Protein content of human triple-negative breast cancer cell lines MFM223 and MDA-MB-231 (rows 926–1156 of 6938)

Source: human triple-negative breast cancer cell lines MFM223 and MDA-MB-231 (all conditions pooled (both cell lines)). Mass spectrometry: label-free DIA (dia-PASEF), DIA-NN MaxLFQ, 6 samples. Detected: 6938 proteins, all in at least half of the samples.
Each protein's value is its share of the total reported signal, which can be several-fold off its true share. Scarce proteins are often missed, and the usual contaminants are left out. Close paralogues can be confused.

rank	symbol	protein	amount (%)	found_in
926	UQCRFS1	Cytochrome b-c1 complex subunit Rieske, mitochondrial	0.016	6/6
927	SYPL1	Synaptophysin-like protein 1	0.016	6/6
928	ACADM	Medium-chain specific acyl-CoA dehydrogenase, mitochondrial	0.016	6/6
929	SLC35B2	Adenosine 3'-phospho 5'-phosphosulfate transporter 1	0.016	6/6
930	EPHA2	Ephrin type-A receptor 2	0.016	6/6
931	C11orf98	Uncharacterized protein C11orf98	0.016	6/6
932	CYRIB	CYFIP-related Rac1 interactor B	0.016	6/6
933	PARK7	Parkinson disease protein 7	0.016	6/6
934	C1orf122	Uncharacterized protein C1orf122	0.016	6/6
935	NT5E	5'-nucleotidase	0.016	3/6
936	PPP2R2A	Serine/threonine-protein phosphatase 2A 55 kDa regulatory subunit B alpha isoform	0.016	6/6
937	NUP153	Nuclear pore complex protein Nup153	0.016	6/6
938	STOML2	Stomatin-like protein 2, mitochondrial	0.016	6/6
939	CLTCL1	Clathrin heavy chain 2	0.016	6/6
940	NDUFA10	NADH dehydrogenase [ubiquinone] 1 alpha subcomplex subunit 10, mitochondrial	0.016	6/6
941	KARS1	Lysine--tRNA ligase	0.016	6/6
942	ATP8B1	Phospholipid-transporting ATPase IC	0.016	6/6
943	DUSP23	Dual specificity protein phosphatase 23	0.016	6/6
944	RPN2	Dolichyl-diphosphooligosaccharide--protein glycosyltransferase subunit 2	0.016	6/6
945	CAT	Catalase	0.015	6/6
946	ERGIC1	Endoplasmic reticulum-Golgi intermediate compartment protein 1	0.015	6/6
947	SH3GL1	Endophilin-A2	0.015	6/6
948	BZW1	eIF5-mimic protein 2	0.015	6/6
949	MCM5	DNA replication licensing factor MCM5	0.015	6/6
950	ARHGEF1	Rho guanine nucleotide exchange factor 1	0.015	6/6
951	RPL18A	Large ribosomal subunit protein eL20	0.015	6/6
952	ATP5PB	ATP synthase peripheral stalk subunit b, mitochondrial	0.015	6/6
953	PRPS2	Ribose-phosphate pyrophosphokinase 2	0.015	6/6
954	MCM2	DNA replication licensing factor MCM2	0.015	6/6
955	CYB5R1	NADH-cytochrome b5 reductase 1	0.015	6/6
956	SRSF10	Serine/arginine-rich splicing factor 10	0.015	6/6
957	CPD	Carboxypeptidase D	0.015	6/6
958	TOR1AIP1	Torsin-1A-interacting protein 1	0.015	6/6
959	CSRP1	Cysteine and glycine-rich protein 1	0.015	6/6
960	CRK	Adapter molecule crk	0.015	6/6
961	TCOF1	Treacle protein	0.015	6/6
962	ITGB4	Integrin beta-4	0.015	6/6
963	MCM7	DNA replication licensing factor MCM7	0.015	6/6
964	DPM3	Dolichol-phosphate mannosyltransferase subunit 3	0.015	6/6
965	PUF60	Poly(U)-binding-splicing factor PUF60	0.015	6/6
966	SLC2A1	Solute carrier family 2, facilitated glucose transporter member 1	0.015	6/6
967	DNAJC7	DnaJ homolog subfamily C member 7	0.015	6/6
968	DIAPH1	Protein diaphanous homolog 1	0.015	6/6
969	NDUFS8	NADH dehydrogenase [ubiquinone] iron-sulfur protein 8, mitochondrial	0.015	6/6
970	SEPTIN7	Septin-7	0.015	6/6
971	SCAF8	SR-related and CTD-associated factor 8	0.015	6/6
972	SRSF5	Serine/arginine-rich splicing factor 5	0.015	6/6
973	STAT1	Signal transducer and activator of transcription 1-alpha/beta	0.015	6/6
974	QRSL1	Glutamyl-tRNA(Gln) amidotransferase subunit A, mitochondrial	0.015	6/6
975	PAIP1	Polyadenylate-binding protein-interacting protein 1	0.015	6/6
976	MCM4	DNA replication licensing factor MCM4	0.015	6/6
977	G3BP2	Ras GTPase-activating protein-binding protein 2	0.015	6/6
978	HINT1	Adenosine 5'-monophosphoramidase HINT1	0.015	6/6
979	NCEH1	Neutral cholesterol ester hydrolase 1	0.015	6/6
980	NUMA1	Nuclear mitotic apparatus protein 1	0.015	6/6
981	ERH	Enhancer of rudimentary homolog	0.015	6/6
982	APOO	MICOS complex subunit MIC26	0.015	6/6
983	LIMA1	LIM domain and actin-binding protein 1	0.015	6/6
984	ASNS	Asparagine synthetase [glutamine-hydrolyzing]	0.015	6/6
985	GPS1	COP9 signalosome complex subunit 1	0.015	6/6
986	TMCO1	Calcium load-activated calcium channel	0.015	6/6
987	SLC29A1	Equilibrative nucleoside transporter 1	0.015	6/6
988	DDT	D-dopachrome decarboxylase	0.015	6/6
989	NRAS	GTPase NRas	0.015	6/6
990	LRRC47	Leucine-rich repeat-containing protein 47	0.015	6/6
991	DCTN2	Dynactin subunit 2	0.015	6/6
992	SLC25A13	Electrogenic aspartate/glutamate antiporter SLC25A13, mitochondrial	0.015	6/6
993	PLOD1	Procollagen-lysine,2-oxoglutarate 5-dioxygenase 1	0.015	6/6
994	EIF4G3	Eukaryotic translation initiation factor 4 gamma 3	0.015	6/6
995	ACIN1	Apoptotic chromatin condensation inducer in the nucleus	0.015	6/6
996	DRG1	Developmentally-regulated GTP-binding protein 1	0.014	6/6
997	GGH	Gamma-glutamyl hydrolase	0.014	6/6
998	MRPL45	Large ribosomal subunit protein mL45	0.014	6/6
999	GRSF1	G-rich sequence factor 1	0.014	6/6
1000	MRPL34	Large ribosomal subunit protein bL34m	0.014	6/6
1001	CTSZ	Cathepsin Z	0.014	6/6
1002	SCP2	Sterol carrier protein 2	0.014	6/6
1003	NOP2	28S rRNA (cytosine(4447)-C(5))-methyltransferase	0.014	6/6
1004	MAX	Protein max	0.014	6/6
1005	GPD1L	Glycerol-3-phosphate dehydrogenase 1-like protein	0.014	6/6
1006	PDS5A	Sister chromatid cohesion protein PDS5 homolog A	0.014	6/6
1007	BZW2	eIF5-mimic protein 1	0.014	6/6
1008	HLTF	Helicase-like transcription factor	0.014	6/6
1009	ATP6V1B2	V-type proton ATPase subunit B, brain isoform	0.014	6/6
1010	PSAP	Prosaposin	0.014	6/6
1011	AP2M1	AP-2 complex subunit mu	0.014	6/6
1012	XRN2	5'-3' exoribonuclease 2	0.014	6/6
1013	PTRHD1	Putative peptidyl-tRNA hydrolase PTRHD1	0.014	6/6
1014	CBX3	Chromobox protein homolog 3	0.014	6/6
1015	ATAD3B	ATPase family AAA domain-containing protein 3B	0.014	6/6
1016	CNP	2',3'-cyclic-nucleotide 3'-phosphodiesterase	0.014	6/6
1017	TMEM263	Transmembrane protein 263	0.014	6/6
1018	DDX46	Probable ATP-dependent RNA helicase DDX46	0.014	6/6
1019	TSR1	Pre-rRNA-processing protein TSR1 homolog	0.014	6/6
1020	SNRPA	U1 small nuclear ribonucleoprotein A	0.014	6/6
1021	ITGA2	Integrin alpha-2	0.014	6/6
1022	EEF1A2	Elongation factor 1-alpha 2	0.014	6/6
1023	IPO4	Importin-4	0.014	6/6
1024	VBP1	Prefoldin subunit 3	0.014	6/6
1025	RANBP2	E3 SUMO-protein ligase RanBP2	0.014	6/6
1026	FEN1	Flap endonuclease 1	0.014	6/6
1027	PTPN1	Tyrosine-protein phosphatase non-receptor type 1	0.014	6/6
1028	NDUFV1	NADH dehydrogenase [ubiquinone] flavoprotein 1, mitochondrial	0.014	6/6
1029	LARS1	Leucine--tRNA ligase, cytoplasmic	0.014	6/6
1030	THOP1	Thimet oligopeptidase	0.014	6/6
1031	TOMM70	Mitochondrial import receptor subunit TOM70	0.014	6/6
1032	NHERF1	Na(+)/H(+) exchange regulatory cofactor NHE-RF1	0.014	6/6
1033	ACTBL2	Beta-actin-like protein 2	0.014	6/6
1034	USO1	General vesicular transport factor p115	0.014	6/6
1035	ATP6V1A	V-type proton ATPase catalytic subunit A	0.014	6/6
1036	UMPS	Uridine 5'-monophosphate synthase	0.014	6/6
1037	AP2A1	AP-2 complex subunit alpha-1	0.014	6/6
1038	TMED5	Transmembrane emp24 domain-containing protein 5	0.014	6/6
1039	ENOPH1	Enolase-phosphatase E1	0.014	6/6
1040	CSDE1	Cold shock domain-containing protein E1	0.014	6/6
1041	P4HA2	Prolyl 4-hydroxylase subunit alpha-2	0.014	6/6
1042	BLVRA	Biliverdin reductase A	0.014	6/6
1043	CAPS	Calcyphosin	0.014	4/6
1044	POLR2H	DNA-directed RNA polymerases I, II, and III subunit RPABC3	0.014	6/6
1045	FUBP3	Far upstream element-binding protein 3	0.014	6/6
1046	NEDD8	Ubiquitin-like protein NEDD8	0.014	6/6
1047	SRRM1	Serine/arginine repetitive matrix protein 1	0.014	6/6
1048	PLXNB2	Plexin-B2	0.014	6/6
1049	REEP5	Receptor expression-enhancing protein 5	0.014	6/6
1050	M6PR	Cation-dependent mannose-6-phosphate receptor	0.014	6/6
1051	TMOD3	Tropomodulin-3	0.014	6/6
1052	ABCF2	ATP-binding cassette sub-family F member 2	0.014	6/6
1053	METAP1	Methionine aminopeptidase 1	0.014	6/6
1054	FKBP2	Peptidyl-prolyl cis-trans isomerase FKBP2	0.014	6/6
1055	SPECC1L	Cytospin-A	0.014	6/6
1056	POFUT1	GDP-fucose protein O-fucosyltransferase 1	0.014	6/6
1057	PMPCB	Mitochondrial-processing peptidase subunit beta	0.014	6/6
1058	IDH2	Isocitrate dehydrogenase [NADP], mitochondrial	0.014	6/6
1059	GDI1	Rab GDP dissociation inhibitor alpha	0.014	6/6
1060	UQCRC2	Cytochrome b-c1 complex subunit 2, mitochondrial	0.014	6/6
1061	EIF2B4	Translation initiation factor eIF2B subunit delta	0.014	6/6
1062	U2SURP	U2 snRNP-associated SURP motif-containing protein	0.014	6/6
1063	PDCD6	Programmed cell death protein 6	0.014	6/6
1064	DDX23	Probable ATP-dependent RNA helicase DDX23	0.014	6/6
1065	MCM3	DNA replication licensing factor MCM3	0.014	6/6
1066	AGL	Glycogen debranching enzyme	0.014	6/6
1067	PFAS	Phosphoribosylformylglycinamidine synthase	0.014	6/6
1068	CTNND1	Catenin delta-1	0.014	6/6
1069	ZYX	Zyxin	0.014	6/6
1070	DECR1	2,4-dienoyl-CoA reductase [(3E)-enoyl-CoA-producing], mitochondrial	0.014	6/6
1071	HPCAL1	Hippocalcin-like protein 1	0.013	6/6
1072	SACM1L	Phosphatidylinositol-3-phosphatase SAC1	0.013	6/6
1073	ECE1	Endothelin-converting enzyme 1	0.013	6/6
1074	ABHD10	Palmitoyl-protein thioesterase ABHD10, mitochondrial	0.013	6/6
1075	NDRG1	Protein NDRG1	0.013	6/6
1076	EIF2A	Eukaryotic translation initiation factor 2A	0.013	6/6
1077	NSF	Vesicle-fusing ATPase	0.013	6/6
1078	CPT1A	Carnitine O-palmitoyltransferase 1, liver isoform	0.013	6/6
1079	PRPF6	Pre-mRNA-processing factor 6	0.013	6/6
1080	DIS3	Exosome complex exonuclease RRP44	0.013	6/6
1081	ABI1	Abl interactor 1	0.013	6/6
1082	MTDH	Protein LYRIC	0.013	6/6
1083	FAM3C	Protein FAM3C	0.013	6/6
1084	GPKOW	G-patch domain and KOW motifs-containing protein	0.013	6/6
1085	HMGB3	High mobility group protein B3	0.013	6/6
1086	DCTPP1	dCTP pyrophosphatase 1	0.013	6/6
1087	ACOT9	Acyl-coenzyme A thioesterase 9, mitochondrial	0.013	6/6
1088	RPL19	Large ribosomal subunit protein eL19	0.013	6/6
1089	CDK1	Cyclin-dependent kinase 1	0.013	6/6
1090	P4HA1	Prolyl 4-hydroxylase subunit alpha-1	0.013	6/6
1091	NFIC	Nuclear factor 1 C-type	0.013	6/6
1092	COMT	Catechol O-methyltransferase	0.013	6/6
1093	CRTAP	Cartilage-associated protein	0.013	6/6
1094	UFC1	Ubiquitin-fold modifier-conjugating enzyme 1	0.013	6/6
1095	KPNA6	Importin subunit alpha-7	0.013	6/6
1096	ARFIP2	Arfaptin-2	0.013	6/6
1097	HEBP2	Heme-binding protein 2	0.013	6/6
1098	ACAA2	3-ketoacyl-CoA thiolase, mitochondrial	0.013	6/6
1099	UNC45A	Protein unc-45 homolog A	0.013	6/6
1100	RTRAF	RNA transcription, translation and transport factor protein	0.013	6/6
1101	SNRPB	Small nuclear ribonucleoprotein-associated proteins B and B'	0.013	6/6
1102	TUBG1	Tubulin gamma-1 chain	0.013	6/6
1103	ECPAS	Proteasome adapter and scaffold protein ECM29	0.013	6/6
1104	MTA2	Metastasis-associated protein MTA2	0.013	6/6
1105	KIF2C	Kinesin-like protein KIF2C	0.013	6/6
1106	DSG2	Desmoglein-2	0.013	6/6
1107	FANCI	Fanconi anemia group I protein	0.013	6/6
1108	PGAM5	Serine/threonine-protein phosphatase PGAM5, mitochondrial	0.013	6/6
1109	SDHB	Succinate dehydrogenase [ubiquinone] iron-sulfur subunit, mitochondrial	0.013	6/6
1110	CARS1	Cysteine--tRNA ligase, cytoplasmic	0.013	6/6
1111	MYBBP1A	Myb-binding protein 1A	0.013	6/6
1112	GALNT6	Polypeptide N-acetylgalactosaminyltransferase 6	0.013	6/6
1113	CMPK1	UMP-CMP kinase	0.013	6/6
1114	NARS1	Asparagine--tRNA ligase, cytoplasmic	0.013	6/6
1115	JPT2	Jupiter microtubule associated homolog 2	0.013	6/6
1116	PCYT1A	Choline-phosphate cytidylyltransferase A	0.013	6/6
1117	ILKAP	Integrin-linked kinase-associated serine/threonine phosphatase 2C	0.013	6/6
1118	SSH3	Protein phosphatase Slingshot homolog 3	0.013	6/6
1119	NDUFB3	NADH dehydrogenase [ubiquinone] 1 beta subcomplex subunit 3	0.013	6/6
1120	CDIPT	CDP-diacylglycerol--inositol 3-phosphatidyltransferase	0.013	6/6
1121	CC2D1A	Coiled-coil and C2 domain-containing protein 1A	0.013	6/6
1122	CPOX	Oxygen-dependent coproporphyrinogen-III oxidase, mitochondrial	0.013	6/6
1123	PC	Pyruvate carboxylase, mitochondrial	0.013	6/6
1124	DERPC	Decreased expression in renal and prostate cancer protein	0.013	6/6
1125	NCSTN	Nicastrin	0.013	6/6
1126	ETFB	Electron transfer flavoprotein subunit beta	0.013	6/6
1127	FABP5	Fatty acid-binding protein 5	0.013	6/6
1128	FAM120A	Constitutive coactivator of PPAR-gamma-like protein 1	0.013	6/6
1129	SAMM50	Sorting and assembly machinery component 50 homolog	0.013	6/6
1130	P3H1	Prolyl 3-hydroxylase 1	0.013	6/6
1131	ADI1	Acireductone dioxygenase	0.013	6/6
1132	SRP72	Signal recognition particle subunit SRP72	0.013	6/6
1133	EXOSC2	Exosome complex component RRP4	0.013	6/6
1134	CNBP	CCHC-type zinc finger nucleic acid binding protein	0.013	6/6
1135	TNPO3	Transportin-3	0.013	6/6
1136	PPME1	Protein phosphatase methylesterase 1	0.013	6/6
1137	SLK	STE20-like serine/threonine-protein kinase	0.013	6/6
1138	SUCLA2	Succinate--CoA ligase [ADP-forming] subunit beta, mitochondrial	0.013	6/6
1139	CAD	Multifunctional protein CAD	0.013	6/6
1140	MRPL50	Large ribosomal subunit protein mL50	0.013	6/6
1141	DLG1	Disks large homolog 1	0.013	6/6
1142	MRPL22	Large ribosomal subunit protein uL22m	0.013	6/6
1143	COA3	Cytochrome c oxidase assembly factor 3 homolog, mitochondrial	0.013	6/6
1144	STT3B	Dolichyl-diphosphooligosaccharide--protein glycosyltransferase subunit STT3B	0.013	6/6
1145	GFM1	Elongation factor G, mitochondrial	0.013	6/6
1146	NDUFB4	NADH dehydrogenase [ubiquinone] 1 beta subcomplex subunit 4	0.013	6/6
1147	TPD52L2	Tumor protein D54	0.013	6/6
1148	PITPNB	Phosphatidylinositol transfer protein beta isoform	0.013	6/6
1149	TMEM165	Putative divalent cation/proton antiporter TMEM165	0.013	6/6
1150	NCAPD2	Condensin complex subunit 1	0.013	6/6
1151	EHD4	EH domain-containing protein 4	0.013	6/6
1152	MYO1B	Unconventional myosin-Ib	0.013	6/6
1153	SSR4	Translocon-associated protein subunit delta	0.013	6/6
1154	DHX30	ATP-dependent RNA helicase DHX30	0.013	6/6
1155	NDUFS2	NADH dehydrogenase [ubiquinone] iron-sulfur protein 2, mitochondrial	0.013	6/6
1156	SSR1	Translocon-associated protein subunit alpha	0.013	6/6